Homo sapiens 40S small subunit processome assembly factor 1 (FSAF1)

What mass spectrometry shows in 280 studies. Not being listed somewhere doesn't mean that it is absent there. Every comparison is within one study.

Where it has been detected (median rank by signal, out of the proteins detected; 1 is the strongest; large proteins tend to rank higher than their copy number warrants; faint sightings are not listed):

RC-K8 cells: rank 1500 of 7800 (1 study)
Flp-In T-REx 293 cells: rank 1900 of 8300 (1 study)
Huh7 cells (Homo sapiens with MERS coronavirus): rank 1800 of 6900 (1 study)
CD4+ T cells: rank 2000 of 7700 (1 study)
iPSC-derived midbrain progenitor cells: rank 1900 of 6700 (1 study)
IMR-90 cells: rank 2200 of 8100 (1 study)
HEL cells: rank 2000 of 5500 (1 study)
hCMEC/D3 cells: rank 1600 of 3200 (1 study)
MEL202 R625G-DEG cells: rank 2400 of 7900 (1 study)
KM12 cells: rank 2100 of 5500 (2 studies, 2000 to 2100)
SEM cells: rank 2500 of 8100 (1 study)
cultured breast cell line: rank 2400 of 6900 (1 study)
Flp-In 293 cells: rank 2600 of 7700 (1 study)
OCI-Ly1 cells: rank 2700 of 7900 (1 study)
colorectal tumor: rank 3200 of 10000 (1 study)
293T cells (Homo sapiens with Severe acute respiratory syndrome coronavirus 2): rank 2800 of 7600 (1 study)
aortic smooth muscle cells: rank 2300 of 5300 (1 study)
293T cells: rank 2800 of 7600 (1 study)
KCNR cells: rank 3000 of 8700 (1 study)
HEK293 Flp-In cells: rank 3000 of 8400 (1 study)
MV4-11 cells: rank 3000 of 8400 (2 studies, 1300 to 4600)
Huh7 cells (Homo sapiens with Severe acute respiratory syndrome coronavirus 2): rank 2900 of 7600 (1 study)
U2OS cells: rank 2900 of 7600 (5 studies, 1300 to 5600)
OCI-AML3 cells: rank 1900 of 2900 (1 study)
KM12C cells: rank 2900 of 6800 (1 study)
HEK293T cells: rank 3000 of 7000 (21 studies, middle half 2300 to 4000)
imBMEP-A cells: rank 2100 of 3500 (1 study)
U937 cells: rank 2600 of 5200 (2 studies, 1800 to 3300)
N/TERT-1 keratinocytes: rank 3000 of 6900 (1 study)
T-ALL cells: rank 3100 of 7500 (1 study)
BeWo b30 cells: rank 2300 of 4000 (1 study)
MAST109 cells: rank 3500 of 8700 (1 study)
skeletal muscle fibers: rank 2100 of 3200 (1 study)
THP-1 cells: rank 2900 of 5900 (4 studies, 2600 to 3200)
A375 cells: rank 3400 of 8000 (5 studies, 1800 to 5600)
SH-SY5Y cells: rank 3600 of 8700 (7 studies, 2700 to 5300)
Mast97 cells: rank 3600 of 8700 (1 study)
NCI-H929 cells: rank 3600 of 8500 (1 study)
cancer cell lines: rank 3200 of 6900 (2 studies, 2000 to 4500)
LM2 cells: rank 3400 of 7100 (1 study)
LS180 cells: rank 4200 of 11000 (1 study)
HL-60 cells: rank 3100 of 5600 (2 studies, 2800 to 3300)
HAP1 cells: rank 3500 of 7200 (7 studies, 1800 to 4800)
HEK293 cells: rank 3500 of 7100 (23 studies, middle half 3300 to 4400)
Caco-2 cells: rank 3600 of 7400 (1 study)
MM.1S cells: rank 3800 of 8300 (1 study)
Calu-3 cells: rank 3600 of 7400 (1 study)
A549 cells (Homo sapiens with Influenza A virus): rank 4000 of 8800 (2 studies, 2100 to 5800)
H460 cells: rank 3400 of 6500 (1 study)
JJN-3 cells: rank 3900 of 8400 (1 study)
Caco-2 cells (Homo sapiens with Severe acute respiratory syndrome coronavirus 2): rank 3600 of 7400 (1 study)
AML cells: rank 3300 of 6200 (2 studies, 2400 to 4300)
Hs 578T cells: rank 3200 of 5800 (1 study)
MCF10A cells: rank 3500 of 6800 (4 studies, 2500 to 4600)
KM12SM cells: rank 3500 of 6700 (1 study)
A549-ACE2 cells: rank 3300 of 5700 (2 studies, 3200 to 3400)
Huh7 cells: rank 3800 of 7900 (6 studies, 2000 to 5200)
A549-ACE2 cells (Homo sapiens with Severe acute respiratory syndrome coronavirus 2): rank 3300 of 5700 (2 studies, 3100 to 3400)
SW480 cells: rank 3900 of 7900 (5 studies, 3000 to 6400)
embryonic stem cells: rank 4100 of 9000 (3 studies, 4000 to 6200)
OV231 cells: rank 3700 of 7200 (1 study)
K029A cells: rank 3500 of 6600 (1 study)
Huh7 cells (Homo sapiens with SARS coronavirus): rank 3500 of 6500 (1 study)
BT-20 cells: rank 3900 of 8100 (1 study)
SW620 cells: rank 3800 of 7300 (2 studies, 3100 to 4400)
HCT116 cells: rank 3600 of 6700 (11 studies, middle half 3000 to 3900)
A549 cells: rank 4000 of 8000 (5 studies, 3100 to 5800)
colorectal cancer organoids: rank 3600 of 6200 (1 study)
MIA PaCa-2 cells: rank 3500 of 6100 (5 studies, 3100 to 5300)
HepG2 cells: rank 4100 of 8000 (10 studies, middle half 3600 to 4400)
GP2d cells: rank 3600 of 6200 (1 study)
Kasumi-1 cells: rank 3100 of 4500 (1 study)
MD55A3 cells: rank 4000 of 7700 (1 study)
DLD-1 cells: rank 4400 of 9300 (2 studies, 4200 to 4700)
MCF7 cells: rank 4000 of 7400 (8 studies, middle half 3600 to 4900)
gastric cancer cell lines: rank 4000 of 7500 (1 study)
K562 cells: rank 3900 of 6900 (14 studies, middle half 3000 to 4200)
Ishikawa cells: rank 3900 of 6800 (1 study)
OCI-AML2 cells: rank 3400 of 5200 (2 studies, 2700 to 4200)
ovarian clear cell carcinoma cells: rank 3700 of 6100 (1 study)
Jurkat cells: rank 4100 of 7500 (7 studies, 3800 to 4600)
MOLT-4 cells: rank 3700 of 6100 (1 study)
THP-1 macrophages: rank 3600 of 5600 (1 study)
LNCaP AI cells: rank 3900 of 6700 (1 study)
22Rv1 cells: rank 3400 of 5100 (2 studies, 2200 to 4600)
T-REx-293 cells: rank 4500 of 8900 (1 study)
CD34+ hematopoietic stem/progenitor cells: rank 4000 of 7000 (1 study)
KBM-7 cells: rank 4200 of 7500 (1 study)
pancreatic cancer cells: rank 3700 of 5900 (2 studies, 2500 to 4900)
SNU-C5 cells (Homo sapiens with Escherichia coli): rank 4600 of 9100 (1 study)
HT-29 cells: rank 4600 of 9100 (3 studies, 4500 to 5400)
MDA-MB-468 cells: rank 5100 of 11000 (1 study)
colon organoids: rank 4000 of 6800 (1 study)
Ramos cells: rank 4000 of 6600 (1 study)
SUM159PT cells: rank 4100 of 6800 (2 studies, 3700 to 4400)
trophectoderm-like cells: rank 4600 of 8600 (1 study)
A431 cells: rank 4400 of 8000 (2 studies, 3900 to 4900)
SNU-C5 cells: rank 4400 of 8000 (1 study)
A-498 cells: rank 4300 of 7400 (1 study)
Calu-3 cells (Homo sapiens with Severe acute respiratory syndrome coronavirus 2): rank 4300 of 7400 (2 studies, 3900 to 4700)
mobilized peripheral blood CD34+ cells: rank 4600 of 8300 (1 study)
prostate cancer cells: rank 4600 of 8400 (2 studies, 4400 to 4900)
VL-17A cells: rank 4000 of 6100 (1 study)
SK-MEL-28 cells: rank 5300 of 11000 (1 study)
blastocyst: rank 3900 of 5800 (1 study)
HaCaT cells (Homo sapiens with Human alphaherpesvirus 1): rank 4200 of 6600 (1 study)
MEG-01 cells: rank 4500 of 7400 (1 study)
OCI-AML5 cells: rank 4000 of 5900 (1 study)
pericytes (Homo sapiens with Severe acute respiratory syndrome coronavirus 2): rank 4300 of 6500 (1 study)
pericytes (Homo sapiens with Human immunodeficiency virus 1 with Severe acute respiratory syndrome coronavirus 2): rank 4300 of 6500 (1 study)
D283 Med cells: rank 5200 of 9600 (1 study)
mesenchymal stem cells: rank 4400 of 6800 (1 study)
proximal tubular epithelial cells: rank 4300 of 6400 (1 study)
hESC-derived organoids: rank 4500 of 7200 (1 study)
ARPE-19 cells: rank 4900 of 8300 (1 study)
MCF7 and T47D cells: rank 4600 of 7400 (1 study)
RKO cells: rank 4300 of 6300 (2 studies, 3500 to 5100)
1321N1 cells: rank 5600 of 11000 (1 study)
HMy2.C1R cells: rank 4800 of 7700 (1 study)
HT-1080 cells: rank 5000 of 8500 (2 studies, 4800 to 5300)
neural progenitor cells: rank 4400 of 6500 (2 studies, 3900 to 4900)
PEO1 cells: rank 4300 of 6300 (1 study)
PANC-1 cells: rank 5000 of 8200 (2 studies, 4800 to 5200)
KYSE-270 cells: rank 5000 of 8300 (1 study)
MDA-MB-231 cells: rank 4900 of 7700 (5 studies, 1900 to 6100)
HaCaT cells: rank 5100 of 8400 (3 studies, 3600 to 5800)
Merkel cell carcinoma xenograft tumor (Homo sapiens with Mus musculus): rank 5700 of 11000 (1 study)
iPSC-derived neurons: rank 5000 of 8200 (2 studies, 4900 to 5200)
1BR3-hTERT cells: rank 4800 of 7400 (1 study)
kidney tubular epithelial cells: rank 5400 of 9200 (1 study)
A2780 cells: rank 4900 of 7600 (2 studies, 4700 to 5000)
giant cell tumor of bone cells: rank 4700 of 7000 (1 study)
lymphoma cell lines: rank 5400 of 9100 (1 study)
aortic endothelial cells: rank 5300 of 8600 (1 study)
VCaP cells: rank 4800 of 7100 (1 study)
BE(2)-C cells: rank 4900 of 7400 (1 study)
SW1463 cells: rank 5300 of 8600 (1 study)
LPS141 cells: rank 5200 of 8200 (1 study)
NCI-H1568 cells: rank 4900 of 7200 (1 study)
brain endothelial cells: rank 5300 of 8500 (1 study)
cultured cancer cells: rank 5300 of 8300 (1 study)
SW1990 cells: rank 4900 of 7000 (1 study)
leukemic stem/progenitor cells: rank 5100 of 7800 (1 study)
embryoid bodies: rank 5700 of 9500 (1 study)
DAOY cells: rank 4900 of 7000 (1 study)
SK-MEL-147 cells: rank 5200 of 8000 (1 study)
HUVEC: rank 5400 of 8500 (1 study)
LNCaP cells: rank 5200 of 7700 (2 studies, 4500 to 5800)
WM239A cells: rank 5000 of 7200 (1 study)
kidney endothelial cells: rank 5500 of 8500 (1 study)
NCI-H2030 cells: rank 5300 of 7900 (1 study)
induced pluripotent stem cells: rank 5400 of 8000 (7 studies, 4700 to 6600)
PSN1 cells: rank 5800 of 8900 (1 study)
iPSC-derived cardiomyocytes: rank 6500 of 11000 (1 study)
SK-MEL-2 cells: rank 5600 of 8000 (1 study)
lung endothelial cells: rank 5900 of 8500 (1 study)

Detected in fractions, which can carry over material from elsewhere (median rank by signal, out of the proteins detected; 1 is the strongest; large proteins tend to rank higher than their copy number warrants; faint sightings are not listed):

RPE1 cells, chromatin: rank 780 of 4600 (1 study)
Huh7 cells, nucleus: rank 780 of 4200 (1 study)
HEK293 cells, chromatin: rank 890 of 4500 (1 study)
HEK293 cells, Sarkosyl-soluble fraction: rank 770 of 3300 (1 study)

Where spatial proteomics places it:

nucleus: NCI-H1568 cells, NCI-H1975 cells, NCI-H2009 cells, NCI-H727 cells, Flp-In 293 cells, iNeurons
nucleus, including nucleolus: HCC827 cells, NCI-H322 cells, U251 cells

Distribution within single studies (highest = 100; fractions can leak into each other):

haematopoietic and lymphoid cancer cell lines 100, esophagus cancer cell lines 67, upper aerodigestive tract cancer cell lines 66, liver cancer cell lines 64, down to thyroid cancer cells 28
SUM149PT cells 100, CAL-51 cells 88, BT-20 cells 73, HCC38 cells 72, down to HCC1419 cells 55
HCC1599 cells 100, MDA-MB-468 cells 80, HCC2157 cells 75, HCC1937 cells 72, down to MDA-MB-231 cells 51
HEK293T cells 100, Jurkat cells 58, CAL-33 cells 53, SK-N-AS cells 32
HEK293T cells 100, HCT116 cells 80, U2OS cells 54, RPE1 cells 40
HepG2 cells 100, HuH-6 cells 64, Hep3B cells 62, SNU-182 cells 57, down to SNU-387 cells 15
K562 cells 100, Jurkat cells 75, A431 cells 56, LPS141 cells 50, down to NCI-H1975 cells 35
HepG2 cells 100, PH5CM-LTb1 cells 73, PH5CH-LTm cells 67, Huh-6 cells 64, down to SNU-387 cells 15
fractions of neural stem cells: nucleus 100, whole 20, cytosol 12
fractions of HEK293T cells: microsomes 100, whole 47, REEP5-positive ER membrane vesicles 37

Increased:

EBV infection (2 days) vs uninfected, in primary B cells isolated from human peripheral blood and cultured: 1.6-fold (n=3)
EBV infection (4 days) vs uninfected, in primary B cells isolated from human peripheral blood and cultured: 2.1-fold (n=3)
EBV infection (7 days) vs uninfected, in primary B cells isolated from human peripheral blood and cultured: 1.7-fold (n=3)
cPDS vs untreated, in human HEK293T cells: 1.6-fold (n=5)
narciclasine (24 h) vs DMSO, in human HMC3 microglial cells: 1.6-fold (n=3)
25 µM mitragynine (24 h) vs DMSO vehicle, in human HT-29 colorectal adenocarcinoma cells: 1.9-fold (n=5)
50 µM mitragynine (24 h) vs DMSO vehicle, in human HT-29 colorectal adenocarcinoma cells: 2.6-fold (n=5)
iPSC 201B7 vs parental dermal fibroblasts, in human induced pluripotent stem cells 201B7 vs human dermal fibroblasts HDF1388 in culture: 3.3-fold (n=3)
day 4 of differentiation vs day 0 iPSCs, in human Ff-I01 iPSCs differentiated into hepatocyte-like cells in 2D culture: 1.6-fold (n=2)
day 7 of differentiation vs day 0 iPSCs, in human Ff-I01 iPSCs differentiated into hepatocyte-like cells in 2D culture: 1.8-fold (n=3)
day 9 of differentiation vs day 0 iPSCs, in human Ff-I01 iPSCs differentiated into hepatocyte-like cells in 2D culture: 1.4-fold (n=3)
day 11 of differentiation vs day 0 iPSCs, in human Ff-I01 iPSCs differentiated into hepatocyte-like cells in 2D culture: 1.8-fold (n=3)
day 13 of differentiation vs day 0 iPSCs, in human Ff-I01 iPSCs differentiated into hepatocyte-like cells in 2D culture: 1.5-fold (n=3)
CTL019 CAR-T cells (3 days) vs no CAR-T cells, non-targeting control, in human JeKo-1 mantle cell lymphoma cells with CRISPR activation: 1.6-fold (n=3)
doxycycline-induced EWSR1-FLI1 knockdown vs untreated, in human MHH-ES-1 Ewing sarcoma cells with doxycycline-inducible EWSR1-FLI1 shRNA: 1.7-fold (n=3)
12 h after enzymatic dissociation vs undissociated monolayer, in human induced pluripotent stem cell-derived retinal pigment epithelium monolayers: 1.4-fold (n=3)
48 h after enzymatic dissociation vs undissociated monolayer, in human induced pluripotent stem cell-derived retinal pigment epithelium monolayers: 1.7-fold (n=3)
VZV infection (30 h) vs uninfected, in human SK-N-BE2 neuroblastoma cells: quantified only in VZV 30 h (n=4)

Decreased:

6 Gy irradiation (48 h) vs untreated, in PBRM1 knockout cells, in human 1BR3-hTERT immortalized fibroblasts: 1.4-fold (n=2)
PeS-9 (4 µM, 48 h) vs DMSO vehicle, in human 22Rv1 prostate cancer cells: 2.2-fold (n=3)
covalent PIN1 inhibitor CL41 vs DMSO, in cultured human cells: 1.3-fold (n=2)
gefitinib-resistant HCC827/GR vs parental HCC827, in human HCC827 lung adenocarcinoma cells: 3.1-fold (n=3)
chronic heat stress 39 °C for 4 days vs 37 °C, wild type, in human HEK293T cells: 2.1-fold (n=3)
chronic heat stress 39 °C for 1 day vs 37 °C, Hsp90α knockout, in human HEK293T cells: 1.8-fold (n=3)
chronic heat stress 39 °C for 4 days vs 37 °C, Hsp90α knockout, in human HEK293T cells: 3.3-fold (n=3)
chronic heat stress 39 °C for 1 day vs 37 °C, Hsp90β knockout, in human HEK293T cells: 1.6-fold (n=3)
chronic heat stress 39 °C for 4 days vs 37 °C, Hsp90β knockout, in human HEK293T cells: 2.1-fold (n=3)
MLN4924 vs DMSO in complete medium, in human HEK293T cells: 1.5-fold (n=4)
14 days on 3D PDMS scaffolds vs day 0, in CD34-positive hematopoietic stem cells from mobilized peripheral blood of healthy donors, expanded in vitro: 3.1-fold (n=4)
RSL3 vs vehicle (DMSO), in human HT-1080 fibrosarcoma cells: 1.3-fold (n=3)
Ngn2-induced neurons (18 days) vs hiPSCs, in human hiPSC-derived Ngn2-induced neurons vs human hiPSCs: 2.6-fold (n=2)
day 1 vs day 0 of neuronal differentiation, in H9 human embryonic stem cells differentiating into induced neurons by NGN2 induction: 1.3-fold (n=2)
day 2 vs day 0 of neuronal differentiation, in H9 human embryonic stem cells differentiating into induced neurons by NGN2 induction: 1.8-fold (n=2)
day 4 vs day 0 of neuronal differentiation, in H9 human embryonic stem cells differentiating into induced neurons by NGN2 induction: 2.4-fold (n=2)
day 6 vs day 0 of neuronal differentiation, in H9 human embryonic stem cells differentiating into induced neurons by NGN2 induction: 2.2-fold (n=2); this study has 3 more such comparisons
day 14 of neuronal induction vs undifferentiated iPSCs, in human iPSC-derived cells carrying doxycycline-inducible NGN2, cultured feeder-free: 1.7-fold (n=3)
day 10 of neuronal differentiation vs undifferentiated iPSCs, in human KOLF2.1J iPSCs differentiated into neurons in culture: 1.8-fold (n=5)
MALAT1 knockdown vs negative control, in human LM3 hepatocellular carcinoma cells: quantified only in control (n=3)
10 nM R1881 vs ethanol vehicle, in human LNCaP cells grown in charcoal-stripped serum medium: 1.8-fold (n=3)
TGF-β1 (10 days) vs untreated, in human MCF10A cells: 1.9-fold (n=2)
STARD7 shRNA knockdown vs control shRNA, in human MCF7 breast cancer cells: 1.5-fold (n=3)
long-term estrogen deprivation vs parental regular medium, in human MCF7 breast cancer cells: 1.7-fold (n=3)
palbociclib (7 days) vs DMSO, in serum-containing medium, in human MDA-MB-231 breast cancer cells: 2.1-fold (n=2)
palbociclib (7 days) vs DMSO, serum-free medium for the last 24 h, in human MDA-MB-231 breast cancer cells: 1.9-fold (n=3)
500 nM brequinar (24 h) vs DMSO, in human PaTu-8902 pancreatic cancer cells: 1.6-fold (n=3)
5 uM brequinar (24 h) vs DMSO, in human PaTu-8902 pancreatic cancer cells: 3.1-fold (n=3)
500 nM brequinar (7 days) vs DMSO, in human PaTu-8902 pancreatic cancer cells: 4-fold (n=3)
5 uM brequinar (7 days) vs DMSO, in human PaTu-8902 pancreatic cancer cells: 5.9-fold (n=3)
5 uM brequinar (24 h) vs DMSO, in human PaTu-8988T pancreatic cancer cells: 1.9-fold (n=3)
day 3 vs day 0 of neuronal induction, 2D culture, in human ReNcell neural stem cells differentiated into neurons: 1.4-fold (n=2)
day 8 vs day 0 of neuronal induction, 2D culture, in human ReNcell neural stem cells differentiated into neurons: 1.9-fold (n=2)
day 18 vs day 0 of neuronal induction, 2D culture, in human ReNcell neural stem cells differentiated into neurons: 1.9-fold (n=2)
day 18 vs day 0 of neuronal induction, 3D culture, in human ReNcell neural stem cells differentiated into neurons: 2.4-fold (n=2)
differentiated vs undifferentiated, wild type, in human SH-SY5Y neuroblastoma cells: 2.8-fold (n=3)
FT671 vs DMSO, undifferentiated, in human SH-SY5Y neuroblastoma cells: 1.9-fold (n=3)
8 days vs 0 min of differentiation, in human pluripotent stem cells differentiating into cerebral organoids: 1.3-fold (n=4)
hypoxia vs normoxia, both at pH 6.4, in human SW1222 colorectal cancer cells: 2.2-fold (n=3)
acidic pH 6.4 vs pH 7.4, both in hypoxia, in human SW1222 colorectal cancer cells: 1.9-fold (n=3)
PMA-differentiated M0 macrophages vs undifferentiated THP-1 monocytes, in PMA-differentiated human THP-1 macrophages vs human THP-1 cells: 1.6-fold (n=3)
DON plus prostratin vs untreated, in human U937 promonocytic cells: 1.7-fold (n=3)
1 nM R1881 for 14 h vs DMSO, in human VCaP prostate cancer cells after 2 days in hormone-deprived medium: 1.6-fold (n=3)

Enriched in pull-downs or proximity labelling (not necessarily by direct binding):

BirA*-ARGLU1 pull-down vs BirA* alone, both vehicle-treated, in BioID streptavidin pull-downs of BirA*-ARGLU1 from human Flp-In T-REx 293 cells vs streptavidin pull-downs of BirA* control from human Flp-In T-REx 293 cells: quantified only in ARGLU1 vehicle (n=2)
BirA*-GR pull-down vs BirA* alone, both with dexamethasone, in BioID streptavidin pull-downs of BirA*-GR from human Flp-In T-REx 293 cells vs streptavidin pull-downs of BirA* control from human Flp-In T-REx 293 cells: quantified only in GR Dex (n=2)

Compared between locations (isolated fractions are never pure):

nuclear vs cytoplasmic fraction, mock-infected, in Homo sapiens foreskin fibroblasts: quantified only in Nucleus mock (n=3)
microsomes vs cell lysate, in human HEK293T cells expressing cleavable epitope-tagged REEP5: 2-fold higher (n=3)
HepG2 cells vs PH5CH hepatocytes, in Homo sapiens: 1.8-fold higher (n=3)
hiPS cells vs HEK293 cells, both carrying inducible KRAB-dCas9, in Homo sapiens: 4.6-fold lower (n=3)
nucleus vs whole cell input, in human neural stem cells: 4.9-fold higher (n=4)
nucleus vs cytosol, in human neural stem cells: 8-fold higher (n=4)

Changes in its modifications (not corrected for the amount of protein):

S135 phosphorylation (Q8NDD1): 30 min anti-IgM stimulation vs unstimulated, both with DMSO solvent, in human BL-2 Burkitt lymphoma cells: 4-fold lower (n=2)
S135 phosphorylation (Q8NDD1): copanlisib plus subasumstat (24 h) vs vehicle control (24 h), in human pancreatic ductal adenocarcinoma cells: 1.7-fold lower (n=3)
S279 phosphorylation (Q8NDD1): HBSS starvation (1 h) vs fed DMEM, in human A549 cells: 2-fold lower (n=6)
S279 phosphorylation (Q8NDD1): 30 min anti-IgM stimulation vs unstimulated, both with DMSO solvent, in human BL-2 Burkitt lymphoma cells: 1.9-fold lower (n=2)
S279 phosphorylation (Q8NDD1): 10% serum (10 min) vs untreated, in human HepG2 cells: 29-fold lower (n=4)
S279 phosphorylation (Q8NDD1): vvDD-IL2 vaccinia virus infection vs mock, in human PANC-1 pancreatic carcinoma cells: 2.1-fold lower (n=4)
S279 phosphorylation (Q8NDD1): 8 days vs 0 min of differentiation, in human pluripotent stem cells differentiating into cerebral organoids: 2-fold lower (n=4)
S73 phosphorylation (Q8NDD1): 10% serum (10 min) vs untreated, in human BT-474 cells: 4.2-fold higher (n=4)
S73 phosphorylation (Q8NDD1): 10% serum (10 min) vs untreated, in human cardiac myocytes (HCM) in culture: 12-fold higher (n=4)
S73 phosphorylation (Q8NDD1): 10% serum (10 min) vs untreated, in human DLD-1 cells: 4-fold higher (n=4)
S73 phosphorylation (Q8NDD1): 10% serum (10 min) vs untreated, in human HaCaT cells: 2.2-fold higher (n=4)
S73 phosphorylation (Q8NDD1): 10% serum (10 min) vs untreated, in human ML-1 cells: 11-fold higher (n=4)
S86 phosphorylation (Q8NDD1): cisplatin for 24 h vs untreated, V5 control cells, in human OVCAR5 ovarian cancer cells: 2.2-fold lower (n=4)
S86 phosphorylation (Q8NDD1): vvDD-IL2 vaccinia virus infection vs mock, in human PANC-1 pancreatic carcinoma cells: 1.5-fold lower (n=4)
S86 phosphorylation (Q8NDD1): DYRK1B-SFB overexpression (doxycycline, 36 h) vs DYRK1B control line, in human RPE1 epithelial cells: 1.4-fold higher (n=2)